# VIT_01s0010g03620 (Chlorophyll a-b binding protein, chloroplastic) in Vitis vinifera

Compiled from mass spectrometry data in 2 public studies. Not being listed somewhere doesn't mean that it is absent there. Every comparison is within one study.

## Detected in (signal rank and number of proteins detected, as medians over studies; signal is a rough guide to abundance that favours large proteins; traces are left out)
- young leaf (Vitis vinifera with Grapevine red blotch virus) — #100 of 2400 (1 study)
- young leaf — #120 of 2400 (1 study)
- leaf — #290 of 2900 (1 study)
- leaf (Vitis vinifera with Grapevine red blotch virus) — #330 of 3000 (1 study)
- berry mesocarp — #720 of 1400 (1 study)
- leaf petiole — #1500 of 3900 (1 study)
- leaf petiole (Vitis vinifera with Grapevine red blotch virus) — #1600 of 4000 (1 study)

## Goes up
- post-veraison vs pre-veraison — berry mesocarp of Niagara Rosada grapevine — 1.7x (n=3)